Library-matched metabolites in seedless mandarin (Citrus reticulata) fruit flesh

Flesh of a seedless mandarin was extracted and analysed by liquid chromatography with tandem mass spectrometry. Compounds were named by matching their fragmentation spectra against public spectral libraries, so only a small fraction of the fruit's metabolites receive a name.

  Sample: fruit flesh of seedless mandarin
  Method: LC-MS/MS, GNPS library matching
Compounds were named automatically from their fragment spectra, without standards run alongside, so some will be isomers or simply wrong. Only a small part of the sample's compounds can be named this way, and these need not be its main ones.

  6-Demethoxytangeretin
  Isosakuranetin
  Limonin
  N-Methyltyramine
  Phenylalanine
  Sinapic acid
  Tetrahydroharman-3-carboxylic acid
  Tryptophan

Several identifications are typical of citrus: limonin is the main bitter limonoid, 6-demethoxytangeretin is a polymethoxylated flavone, and isosakuranetin is a flavanone aglycone. N-methyltyramine, a protoalkaloid, is also known from citrus fruit.